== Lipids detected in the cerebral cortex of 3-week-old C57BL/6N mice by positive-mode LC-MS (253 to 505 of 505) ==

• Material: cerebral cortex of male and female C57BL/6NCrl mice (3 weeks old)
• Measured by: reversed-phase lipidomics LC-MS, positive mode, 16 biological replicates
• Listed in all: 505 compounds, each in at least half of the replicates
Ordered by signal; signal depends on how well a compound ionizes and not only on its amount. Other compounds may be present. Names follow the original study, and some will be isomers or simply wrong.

• PC O-29:6 or PC P-29:5
• PE P-38:5 or PE O-38:6
• PC O-25:6 or PC P-25:5
• PE O-40:6 or PE O-40:7
• TG 16:0_18:0_20:0
• LPC 17:0
• HexCer 18:2;O2/18:0
• Sphinganine
• Cer 18:2;O2/24:1
• SM 18:2;O2/16:0
• PC 52:6
• TG 18:1_18:1_18:2
• PC P-40:7 or PC O-40:8
• DG 18:1_18:1
• SM 42:4;O2
• PC 56:10
• PC 37:6
• TG 18:1_20:4_22:6
• PC 52:5
• TG 18:1_18:1_22:6
• PC 29:0
• PC O-27:6 or PC P-27:5
• PE 41:7
• PC 56:9
• CE 20:4
• PC 41:6
• DG 18:0_20:3
• PC 54:5
• LPE 17:0
• PC 37:5
• LPE O-18:1 or LPE P-18:0
• PC 40:4
• SM 34:1;O3
• PS 38:2
• TG 18:1_18:2_22:6
• TG 18:0_22:6_22:6
• PS 38:6
• SHexCer d36:2
• DG 18:1_18:2
• PC 52:4
• PE 40:3
• PC 54:7
• TG 16:0_18:2_20:5
• Sphingosine 20:1
• PC O-55:6 or PC P-55:5
• DG 16:0_18:0
• SHexCer 18:1;O2/22:0
• TG 16:0_18:1_22:5
• TG 14:0_16:0_18:2
• DG 24:0_18:1
• LPE 18:1
• HexCer 18:1;O2/26:0
• PE 38:7
• DG 18:0_20:1
• PS 42:6
• PC 44:7
• TG 46:1
• PC O-40:4 or PC P-40:3
• TG 16:0_18:2_18:2
• TG 16:0_22:4_22:6
• SM 32:1;O2
• PS 44:9
• HexCer 18:1;O2/18:1
• PE P-40:3 or PE O-40:4
• PE 36:0
• PC 32:3
• TG 18:0_18:0_22:6
• TG 49:1
• TG 47:0
• PS 42:4
• PC 58:12
• TG 16:0_18:1_22:4
• PC 41:7
• TG 18:1_18:2_18:2
• DG 22:0_18:1
• LPE O-16:1 or LPE P-16:0
• LPC 18:2
• LPC 24:6
• PI 40:4
• PC O-36:6 or PC P-36:5
• PS 39:6
• HexCer 18:1;O2/16:0
• TG 14:0_16:0_22:6
• TG 44:0
• PE 37:1
• DG 18:0_22:4
• PC 17:1_18:2
• PC 58:11
• LPC 24:0
• PC 39:7
• Cer 37:1;O2
• TG 16:0_18:2_20:4
• LPC 20:1
• PC P-36:5 or PC O-36:6
• TG 16:0_18:1_22:3
• SM 41:2;O2
• PC 44:1
• LPC 16:1
• PC O-38:0
• PI 38:3
• TG 48:6
• TG 56:0
• PC 37:3
• TG 18:1_18:2_18:3
• TG 15:0_16:0_18:2
• PC O-31:6 or PC P-31:5
• PC O-30:6 or PC P-30:5
• TG 52:5
• PC O-42:6 or PC P-42:5
• TG 46:2
• PC 50:4
• PC O-38:6 or PC P-38:5
• DG 16:0_22:4
• PC 58:10
• PE 42:5
• DG 16:0_18:2
• TG 18:1_22:6_22:6
• TG 18:0_18:1_20:3
• PI-Cer d35:0;O
• PI-Cer d38:4;O
• TG 16:0_22:5_22:6
• TG 16:0_17:0_18:0
• TG 16:0_18:1_22:0
• Cer 18:1;O2/21:0
• PS 36:3
• PE P-18:0_22:0 or PE O-18:1_22:0
• PS 34:2
• LPE O-18:2
• TG 50:3
• LPE O-27:6 or LPE P-27:5
• PC 56:6
• PS 42:1
• TG 16:0_17:1_18:1
• LPC 20:0
• CAR 18:2
• PC O-42:4 or PC P-42:3
• SM 33:1;O2
• TG 58:1
• BMP 18:1_22:6
• PC 22:0_20:3
• TG 44:1
• HexCer 17:1;O3/24:0;O
• PC O-30:7 or PC P-30:6
• TG 18:0_18:1_20:1
• LPC 20:2
• LPE 26:6
• PC 56:7
• PC O-40:11 or PC P-40:10
• TG 36:0
• Cer 18:1;O2/24:3
• PC 40:8
• LPC 22:4
• TG 16:0_17:0_18:1
• CAR 22:6
• LPC 22:0
• PC O-40:8 or PC P-40:7
• CAR 15:2
• BMP 20:4_20:4
• PC 44:6
• TG 18:1_18:1_22:0
• PC 46:12
• CAR 12:0
• LPE 20:3
• LPC 14:0
• CAR 22:4
• TG 18:1_18:1_24:0
• SHexCer 18:1;O2/16:0
• TG 56:5
• CE 18:4
• TG 14:0_15:0_16:0
• TG 50:4
• LPE 24:5
• TG 40:0
• TG 42:0
• TG 51:3
• PI 36:2
• TG 18:0_18:1_22:4
• PC 60:12
• LPE 24:4
• PC 35:4
• TG 48:3
• LPE 20:0
• DG 32:1
• CAR 20:1
• DG 18:2_20:4
• CL 34:1_36:2
• Sphinganine 20:0
• PI 36:5
• CAR 14:1
• LPC 19:0
• TG 18:1_18:2_24:0
• LPC O-16:1
• PC O-29:7 or PC P-29:6
• LPC P-16:0 or LPC O-16:1
• CAR 20:0
• PI 30:0
• PC O-32:6 or PC P-32:5
• TG 14:0_16:1_20:4
• PC O-36:9 or PC P-36:8
• TG 18:1_18:2_22:0
• Cer 18:2;O2/24:0
• LPC 26:3
• TG 18:1_18:1_22:4
• Cer 18:1;O2/26:0
• TG 54:4
• LPC 20:3/0:0
• LPE 24:6
• Cer 18:2;O2/21:0
• CAR 17:0
• LPC 15:0
• TG 15:0_16:1_18:2
• SM 36:3;O2
• TG 17:1_18:1_18:2
• TG 17:0_18:1_18:1
• SM 30:1;O2
• TG 38:0
• TG 53:1
• LPE 18:2
• DG 18:2_18:2
• LPC O-18:1
• TG 56:3
• TG 44:2
• PC 35:5
• TG 17:0_18:1_18:2
• LPC O-22:1 or LPC P-22:0
• CAR 10:0
• TG 14:0_18:2_18:3
• LPE 20:2
• TG 56:4
• CAR 8:1
• LPE 16:1
• PC 35:3
• LPE 21:0
• SHexCer 18:1;O2/18:0;O
• LPC O-18:0
• PC O-44:5 or PC P-44:4
• TG 42:1
• LPC 24:5
• TG 18:2_20:4_20:5
• LPE 22:3
• PC O-30:5 or PC P-30:4
• LPC 22:5
• TG 18:2_20:4_20:4
• Sphinganine 24:0
• TG 46:3
• PC O-34:7 or PC P-34:6
• CAR 10:1
• LPC 17:1
• TG 15:0_18:2_18:2
• LPC 21:0
• TG 10:0_18:1_18:2
• LPC O-24:0
• TG 56:9